**Cricetulus griseus Ddx49 (RNA helicase)**

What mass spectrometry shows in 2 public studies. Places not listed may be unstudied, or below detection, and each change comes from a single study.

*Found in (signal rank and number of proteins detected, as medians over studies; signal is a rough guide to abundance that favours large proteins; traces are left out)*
* CHO-K1 cells | no. 1800 of 5500 (1 study)
* CHO-K1GS cells | no. 1700 of 4700 (1 study)

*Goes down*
* non-antibody-producing CHO-K1GS cells grown in shake-flask culture; stationary phase (168 h) vs exponential growth phase (96 h): 1.6-fold (n=4)